CL 80:9

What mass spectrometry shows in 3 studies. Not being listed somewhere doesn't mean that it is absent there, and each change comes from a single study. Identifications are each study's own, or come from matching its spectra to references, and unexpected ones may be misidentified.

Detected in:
* sciatic nerve (Mus musculus); 1 study
* kidney (Mus musculus); 1 study

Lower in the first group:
* 10 days after rotator cuff tear vs before tear, in left supraspinatus muscle of rats: 2x (n=5)
* 30 days after rotator cuff tear vs before tear, in left supraspinatus muscle of rats: 1.8x (n=5)